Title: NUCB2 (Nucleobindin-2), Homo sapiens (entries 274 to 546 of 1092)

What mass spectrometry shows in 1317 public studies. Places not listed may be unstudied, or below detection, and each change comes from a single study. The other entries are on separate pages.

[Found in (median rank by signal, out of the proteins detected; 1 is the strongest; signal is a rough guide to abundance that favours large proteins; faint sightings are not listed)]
- uterine fluid  #790 of 2400 (1 study)
- adrenal gland  #1300 of 6300 (3 studies, 1100 to 3000)
- gastric cancer cell lines  #1400 of 7500 (1 study)
- induced hepatocytes  #1200 of 5900 (1 study)
- LOUCY cells  #980 of 3600 (1 study)
- astrocytes (Homo sapiens with Severe acute respiratory syndrome coronavirus 2)  #1200 of 5600 (1 study)
- DKFZ-BT40 cells  #1200 of 5600 (1 study)
- MEG-01 cells  #1400 of 7300 (2 studies)
- 22Rv1 cells  #1200 of 5200 (7 studies, 560 to 2900)
- BEAS-2B cells  #1200 of 5100 (2 studies, 1100 to 1200)
- neural retina  #470 of 810 (1 study)
- platelets  #980 of 3500 (5 studies, 700 to 1200)
- Expi293F cells  #960 of 3400 (1 study)
- A-498 cells  #1200 of 5300 (2 studies, 690 to 1700)
- SNU-C5 cells (Homo sapiens with Escherichia coli)  #1600 of 9100 (1 study)
- head and neck squamous cell carcinoma tumor  #1600 of 9200 (1 study)
- DKFZ-BT66 cells  #1300 of 5700 (1 study)
- intestine  #780 of 2200 (1 study)
- pancreatic cancer cells  #1300 of 6300 (3 studies, 850 to 1700)
- neural progenitor cells  #1300 of 5700 (5 studies, 980 to 3000)
- ALL-SIL cells  #970 of 3300 (1 study)
- Hs68 cells  #580 of 1200 (1 study)
- iPSC-derived neural cells  #1500 of 8300 (1 study)
- MOLM-13 cells  #1200 of 4800 (4 studies, 710 to 1900)
- bone marrow mesenchymal progenitor cells  #1000 of 3500 (1 study)
- MD55A3 cells  #1500 of 7700 (1 study)
- vertebra  #1300 of 5700 (1 study)
- amniotic fluid cells  #720 of 1800 (3 studies, 640 to 1200)
- SKOV3-IP1 cells  #1400 of 6300 (1 study)
- AC16 cells (Homo sapiens with Severe acute respiratory syndrome coronavirus 2)  #1100 of 4400 (1 study)
- Huh7 xenograft tumor (Homo sapiens with Mus musculus)  #1100 of 4400 (1 study)
- SaOS-2 cells  #1400 of 7000 (1 study)
- AsPC-1 cells  #1400 of 6700 (1 study)
- enteroids  #1400 of 6300 (1 study)
- seminal vesicle  #740 of 1800 (1 study)
- cerebrospinal fluid  #560 of 1100 (8 studies, middle half 500 to 710)
- bone marrow mesenchymal stem cells  #1100 of 4000 (3 studies, 980 to 1100)
- SNU-C5 cells  #1600 of 8000 (1 study)
- ileum  #1000 of 3500 (1 study)
- HepG2 cells  #1400 of 6200 (19 studies, middle half 960 to 1700)
- lymph node perfusate  #670 of 1500 (1 study)
- astrocytes (Homo sapiens with Human immunodeficiency virus 1 with Severe acute respiratory syndrome coronavirus 2)  #1300 of 5600 (1 study)
- NB1 cells  #1600 of 8300 (2 studies, 1000 to 2200)
- HPB-ALL cells  #1000 of 3200 (1 study)
- A431 cells  #1600 of 8000 (2 studies, 1300 to 1900)
- RERF-LC-KJ cells  #1000 of 3300 (1 study)
- Hep3B2.1-7 cells  #1400 of 6600 (1 study)
- SCC-25 cells  #1000 of 3300 (1 study)
- exocrine pancreas parenchyma  #880 of 2500 (1 study)
- HGEK-16 gingival keratinocytes (Homo sapiens with Aggregatibacter aphrophilus with Aggregatibacter actinomycetemcomitans)  #1000 of 3300 (1 study)
- kidney tubular epithelial cells  #1700 of 9200 (1 study)
- 2-cell embryo  #1400 of 6100 (1 study)
- HMy2.C1R cells  #1600 of 7700 (1 study)
- BJ fibroblasts  #900 of 2500 (1 study)
- neutrophils  #970 of 2900 (5 studies, 170 to 1500)
- left atrium  #1300 of 5300 (1 study)
- pancreatic tumor epithelium  #1000 of 3200 (1 study)
- U251 cells  #1300 of 5400 (3 studies, 980 to 3400)
- giant cell tumor of bone cells  #1500 of 7000 (1 study)
- Panc 10.05 cells  #1300 of 5500 (1 study)
- MCF-7 cells  #1200 of 4600 (28 studies, middle half 910 to 1800)
- lymphoma cell lines  #1700 of 9100 (1 study)
- bronchial epithelial cells (Homo sapiens with Severe acute respiratory syndrome-related coronavirus)  #1400 of 5400 (1 study)
- PNT1A cells  #1300 of 5300 (1 study)
- blood platelets  #930 of 2600 (4 studies, 660 to 1100)
- umbilical cord blood  #860 of 2200 (1 study)
- iPSC-derived astrocytes  #1500 of 6800 (3 studies, 650 to 4500)
- muscle-tendon tissue  #1000 of 3000 (1 study)
- HGEK-16 gingival keratinocytes  #1000 of 3100 (1 study)
- patient-derived tumoroids  #1500 of 6600 (1 study)
- THP-1 cells (Homo sapiens with Mycobacterium marinum)  #1000 of 3100 (1 study)
- Flp-In 293 cells  #1600 of 7700 (1 study)
- OCI-Ly1 cells  #1700 of 7900 (1 study)
- Huh7 cells (Homo sapiens with SARS coronavirus)  #1500 of 6500 (1 study)
- EGI-1 cells  #1400 of 5800 (1 study)
- PEER cells  #1100 of 3400 (1 study)
- HCC1937 cells  #1200 of 4100 (1 study)
- A549 cells  #1500 of 6200 (29 studies, middle half 1000 to 1700)
- bronchial epithelial cells (Homo sapiens with Severe acute respiratory syndrome coronavirus 2)  #1400 of 5400 (1 study)
- H1944 cells  #990 of 2700 (1 study)
- foreskin fibroblasts  #1000 of 3000 (3 studies, 650 to 1200)
- neural stem cells  #1800 of 8400 (2 studies, 1100 to 2400)
- Calu-3 cells (Homo sapiens with Severe acute respiratory syndrome coronavirus 2)  #1700 of 7400 (3 studies, 1200 to 1800)
- Huh7 cells (Homo sapiens with Severe acute respiratory syndrome coronavirus 2)  #1500 of 5900 (2 studies, 940 to 2000)
- esophagus  #1100 of 3400 (5 studies, 400 to 2800)
- iPSC-derived cardiomyocytes  #1500 of 6100 (6 studies, 890 to 2300)
- pleura  #1400 of 5500 (1 study)
- keratinocytes  #1300 of 4200 (5 studies, 1000 to 2200)
- skin organoid epidermis  #1600 of 7100 (1 study)
- SUM159PT cells  #1500 of 5600 (6 studies, 380 to 2900)
- A549 cells (Homo sapiens with Human adenovirus C serotype 5)  #1500 of 5600 (1 study)
- TIG-3 cells  #1600 of 6700 (1 study)
- endothelial cells  #1300 of 4300 (1 study)
- PEO1 cells  #1600 of 6300 (1 study)
- ovarian clear cell carcinoma cells  #1500 of 6100 (1 study)
- HSB-2 cells  #1100 of 3300 (1 study)
- bone marrow stromal stem cells  #1200 of 3700 (1 study)
- colon mucosa  #1200 of 3700 (4 studies, 990 to 1300)
- pancreatic duct-like organoids  #1400 of 5200 (2 studies, 610 to 2200)
- OVCAR-3 cells  #1700 of 7300 (3 studies, 600 to 3200)
- iPSC-derived endothelial cells  #1600 of 6700 (1 study)
- OE19 cells  #1100 of 3200 (1 study)
- LM3 cells  #1400 of 5300 (1 study)
- VL-17A cells  #1600 of 6100 (1 study)
- differentiated neural progenitor cells  #1500 of 5900 (1 study)
- A2780 cells  #1600 of 6100 (4 studies, 600 to 2400)
- colon cancer cells  #1600 of 6100 (1 study)
- MFM223 and MDA-MB-231 cells  #1700 of 6900 (1 study)
- MNT-1 cells  #1500 of 5800 (2 studies, 1200 to 1800)
- liver metastasis  #1700 of 7000 (1 study)
- A549 cells (Homo sapiens with Severe acute respiratory syndrome coronavirus 2)  #1300 of 4100 (4 studies, 1100 to 1500)
- U2OS cells  #1400 of 5000 (19 studies, middle half 1100 to 1700)
- stem cell-derived cerebral organoids  #1500 of 5600 (1 study)
- colon  #1300 of 4400 (6 studies, 240 to 2600)
- iPSC-derived cardiac cells  #1700 of 6800 (1 study)
- monocytes  #1100 of 3000 (3 studies, 940 to 1900)
- esophageal epithelium  #1000 of 2500 (1 study)
- osteosarcoma cells  #1700 of 7100 (1 study)
- cultured cancer cells  #1900 of 8300 (1 study)
- bile duct  #1400 of 4600 (1 study)
- HEK293 Flp-In cells  #1900 of 8400 (1 study)
- cerebral organoids  #1600 of 5700 (8 studies, middle half 580 to 2200)
- PC-3 cells  #1700 of 6900 (7 studies, 1300 to 3900)
- cortical organoids  #1400 of 4900 (4 studies, 720 to 1600)
- inner annulus fibrosus  #640 of 970 (1 study)
- SW1463 cells  #1900 of 8600 (1 study)
- tumor pericytes  #1500 of 5600 (1 study)
- ovarian tumor  #1800 of 7300 (3 studies, 1100 to 2700)
- activated CD4+ T cells  #1200 of 3400 (1 study)
- lung tumor  #1400 of 4700 (5 studies, 950 to 3100)
- outer annulus fibrosus  #810 of 1500 (1 study)
- midbrain organoids  #1700 of 6300 (1 study)
- BLM cells  #1800 of 7700 (1 study)
- HEK293T cells  #1600 of 5500 (41 studies, middle half 1300 to 2000)
- monocyte-derived macrophages  #1500 of 5000 (8 studies, middle half 970 to 1800)
- NCI-H2030 cells  #1600 of 5600 (2 studies, 1300 to 1900)
- umbilical vein endothelial cells  #1400 of 4100 (6 studies, 480 to 2200)
- CD4+ T cells  #1900 of 7700 (3 studies, 1200 to 3300)
- HPAF-II cells  #1500 of 4900 (1 study)
- stem cell-derived cardiomyocyte aggregates  #1300 of 4000 (1 study)
- Capan-2 cells  #1500 of 4900 (1 study)
- carotid atherosclerotic plaque  #1200 of 3000 (2 studies, 990 to 1400)
- duodenum  #730 of 1200 (1 study)
- aortic smooth muscle cells  #1500 of 5300 (1 study)
- UM-UC-3 cells  #1500 of 5200 (1 study)
- HCCLM3 cells  #1600 of 5800 (1 study)
- EBC-1 cells  #1500 of 5000 (2 studies, 780 to 2200)
- HEK293 cells  #1700 of 6000 (43 studies, middle half 1000 to 2100)
- tumor  #1700 of 6200 (1 study)
- SKM-1 cells  #1700 of 6000 (1 study)
- blood neutrophils  #1400 of 3900 (8 studies, middle half 1200 to 1700)
- iPSC-derived neuronal cells  #1900 of 7600 (1 study)
- H460 cells  #1500 of 4800 (2 studies, 840 to 2200)
- telencephalic organoids  #1700 of 5900 (1 study)
- Merkel cell carcinoma xenograft tumor (Homo sapiens with Mus musculus)  #2300 of 11000 (1 study)
- heart left ventricle  #1600 of 5500 (3 studies, 880 to 1600)
- jejunal enterocytes  #1700 of 6200 (1 study)
- pancreatic stellate cells  #1400 of 4200 (1 study)
- embryoid bodies  #1900 of 7200 (1 study)
- myoblasts (Homo sapiens with Zika virus)  #1300 of 3300 (1 study)
- hepatocyte spheroids  #1300 of 3200 (3 studies, 960 to 1300)
- HEK293A cells  #1500 of 4400 (1 study)
- MDA-MB-231 cells  #1500 of 4600 (34 studies, middle half 970 to 2100)
- temporal artery  #1500 of 4200 (1 study)
- WaGa cells (Homo sapiens with Merkel cell polyomavirus)  #1500 of 4200 (1 study)
- HK-2 cells (Homo sapiens with Severe acute respiratory syndrome coronavirus 2)  #1500 of 4300 (1 study)
- jejunal enteroids  #1900 of 6700 (1 study)
- NCI-H838 cells  #1300 of 3100 (1 study)
- SK-BR-3 cells  #1700 of 5600 (3 studies, 740 to 1800)
- infrarenal aorta  #1100 of 2300 (1 study)
- gingival crevicular fluid (Homo sapiens with microbial community)  #1100 of 2500 (1 study)
- melanoma  #2000 of 7400 (2 studies, 1700 to 2200)
- OV81.2 cells  #1900 of 7200 (1 study)
- breast cell lines  #1100 of 2300 (1 study)
- colorectal tumor  #1600 of 5100 (4 studies, 1300 to 3800)
- HMEC-1 cells  #1300 of 3300 (1 study)
- A549 cells (Homo sapiens with Influenza B virus)  #1700 of 5300 (1 study)
- RKO cells  #1900 of 7000 (5 studies, 1600 to 3200)
- H226 cells  #1300 of 3100 (1 study)
- HaCaT cells  #2000 of 7100 (4 studies, 1400 to 2700)
- alveolar type 2 epithelial cells  #1200 of 2600 (1 study)
- myocardium  #1800 of 6000 (1 study)
- OMM2.3 cells  #1300 of 3300 (1 study)
- HEL92.1.7 cells  #1800 of 5800 (1 study)
- SF188 cells  #1200 of 2800 (1 study)
- 293T cells  #1700 of 5400 (2 studies, 970 to 2500)
- intestinal organoid monolayers (Homo sapiens with microbial community)  #1900 of 6300 (1 study)
- pluripotent stem cell-derived neurons  #1500 of 4100 (1 study)
- OVCAR-8 cells  #1900 of 6300 (2 studies, 1800 to 1900)
- PANC-1 cells  #1900 of 6600 (5 studies, 1300 to 2400)
- dermal microvascular endothelial cells  #1900 of 6700 (2 studies, 440 to 3400)
- QH cells  #1400 of 3500 (1 study)
- Ramos cells  #1800 of 5500 (4 studies, 1100 to 1900)
- colon goblet cells  #1900 of 6800 (1 study)
- CD8+ CAR-T cells  #1900 of 6400 (1 study)
- MDA-MB-436 cells  #960 of 1600 (1 study)
- K562 cells  #1800 of 5900 (19 studies, middle half 1300 to 2200)
- occipital artery  #1500 of 4200 (1 study)
- cultured breast cell line  #2000 of 6900 (1 study)
- SW480 and SW620 cells  #1400 of 3700 (1 study)
- brown adipocytes  #1300 of 3100 (1 study)
- QBI-293 cells  #2000 of 7000 (1 study)
- luminal progenitor cells  #1800 of 5800 (1 study)
- GSC456 glioblastoma stem cells  #2000 of 7000 (1 study)
- H1975 cells  #1300 of 3000 (1 study)
- brain microvascular endothelial cells  #1700 of 4900 (5 studies, 1400 to 2000)
- Caco-2 cells  #1700 of 5200 (5 studies, 1700 to 3200)
- kidney  #1300 of 3000 (3 studies, 980 to 3100)
- intestinal epithelial cell monolayers  #1800 of 5500 (1 study)
- lymphoblastoid cells  #1500 of 3600 (2 studies, 1300 to 1600)
- HCT116 cells  #1800 of 5400 (29 studies, middle half 1600 to 2100)
- DLD-1 cells  #1600 of 4200 (6 studies, 930 to 2400)
- articular cartilage  #1500 of 3800 (2 studies, 230 to 2800)
- BT12 cells  #1200 of 2400 (1 study)
- Hs 578T cells  #1800 of 5600 (2 studies, 550 to 3100)
- C3A cells  #1400 of 3400 (1 study)
- liver  #1700 of 4800 (17 studies, middle half 1500 to 2000)
- menstrual blood-derived mesenchymal stem cells  #880 of 1300 (1 study)
- brainstem organoids  #1300 of 3000 (1 study)
- retinal pigment epithelium  #2100 of 7100 (1 study)
- skull  #1600 of 4200 (2 studies, 1500 to 1700)
- olfactory mucosa  #1400 of 3300 (1 study)
- SW620 cells  #2000 of 6700 (4 studies, 1800 to 3200)
- Huh7 cells (Homo sapiens with Dengue virus)  #1100 of 1800 (1 study)
- CuFi-5 cells  #1500 of 3700 (1 study)
- T-REx-293 cells  #2100 of 7100 (2 studies, 1300 to 2900)
- GP2d cells  #2000 of 6200 (1 study)
- jejunal mucosa  #2000 of 6400 (1 study)
- placental villi  #1400 of 3200 (1 study)
- T cells  #1400 of 3300 (4 studies, 1300 to 1800)
- cardiac fibroblasts  #1600 of 3900 (1 study)
- hepatocytes  #1500 of 3500 (7 studies, 840 to 2000)
- Huh7 cells (Homo sapiens with Poliovirus)  #1100 of 1800 (1 study)
- 1411H cells  #1100 of 2100 (1 study)
- placenta barrier model  #2100 of 7000 (1 study)
- induced regulatory T cells  #1500 of 3500 (1 study)
- A549-ACE2 cells  #1900 of 5700 (3 studies, 1700 to 1900)
- OVSAHO cells  #1800 of 5000 (1 study)
- MO3.13 cells  #1000 of 1700 (3 studies, 190 to 1200)
- anus  #1300 of 2600 (1 study)
- Caco-2 cells (Homo sapiens with Severe acute respiratory syndrome coronavirus 2)  #1800 of 5100 (4 studies, 1600 to 2100)
- epithelial cells  #1400 of 2900 (1 study)
- Ewing sarcoma xenograft tumors (Homo sapiens with Mus musculus)  #1900 of 5600 (1 study)
- trophoblast stem cells  #1900 of 5200 (2 studies, 410 to 3300)
- HepaRG cells  #1200 of 2200 (3 studies, 1100 to 1300)
- visceral adipose tissue  #1200 of 2000 (2 studies, 940 to 1400)
- myoblasts  #1300 of 2700 (2 studies)
- sonicate fluid  #1400 of 2700 (1 study)
- OPM-2 cells  #2300 of 8100 (1 study)
- thyroid gland  #1700 of 4100 (2 studies, 1300 to 2000)
- placental villi (Homo sapiens with Zika virus)  #1500 of 3200 (1 study)
- thrombus  #1300 of 2300 (1 study)
- SH-SY5Y cells  #2200 of 7300 (12 studies, middle half 2000 to 2600)
- KMS-34 cells  #1800 of 4700 (1 study)
- A549-ACE2 cells (Homo sapiens with Severe acute respiratory syndrome-related coronavirus)  #2000 of 5700 (1 study)
- teratoma  #1500 of 3400 (1 study)
- MM.1S cells  #2000 of 5600 (8 studies, middle half 1300 to 2500)
- MDA-MB-231-LM2 cells  #2000 of 5600 (1 study)
- pheochromocytoma cells  #1600 of 3600 (1 study)
- H1299 cells  #2300 of 7300 (3 studies, 1400 to 2600)
- A549-ACE2 cells (Homo sapiens with Severe acute respiratory syndrome coronavirus 2)  #2000 of 5700 (3 studies, 1600 to 2000)
- SW48 cells  #1500 of 3400 (1 study)
- WPMY-1 cells  #1500 of 3100 (1 study)
- endometrium  #1700 of 4000 (1 study)
- iPSC-derived midbrain progenitor cells  #2200 of 6700 (1 study)
- BE(2)-C cells  #2300 of 7400 (1 study)
- Caki-2 cells  #1500 of 3300 (1 study)
- cortical neurons  #1200 of 2200 (1 study)
- organotypic epidermis  #2200 of 6700 (1 study)
- breast  #2100 of 5900 (3 studies, 730 to 2400)
- colon organoids  #2300 of 7500 (1 study)
- SK-N-SH cells (Homo sapiens with Severe acute respiratory syndrome coronavirus 2)  #1800 of 4600 (1 study)
- diffuse intrinsic pontine glioma cells  #1600 of 3300 (1 study)